## Proteins co-purifying with FLAG-tagged NBS1 from etoposide-treated human MDA-MB-231 breast cancer cells

FLAG-tagged NBS1 (nibrin, gene NBN) was purified from MDA-MB-231 breast cancer cells treated with etoposide and compared with control anti-FLAG pull-downs from cells given the same drug. NBS1 is part of the MRE11–RAD50–NBS1 complex that senses DNA double-strand breaks and recruits the ATM kinase. Etoposide traps topoisomerase II on DNA and generates such breaks.

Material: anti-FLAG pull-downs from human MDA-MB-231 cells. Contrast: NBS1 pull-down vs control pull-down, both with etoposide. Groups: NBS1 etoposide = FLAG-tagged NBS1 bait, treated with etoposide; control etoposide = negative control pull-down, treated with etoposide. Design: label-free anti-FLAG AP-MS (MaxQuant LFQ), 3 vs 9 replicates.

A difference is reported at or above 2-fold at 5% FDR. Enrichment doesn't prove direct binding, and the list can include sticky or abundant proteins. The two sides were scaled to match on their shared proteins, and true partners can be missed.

Of 480 proteins compared, 1 was enriched.

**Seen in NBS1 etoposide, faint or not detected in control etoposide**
NBN (Nibrin); 3/3 replicates

The bait was recovered, but its usual partners MRE11 and RAD50 did not pass the enrichment test in this pull-down.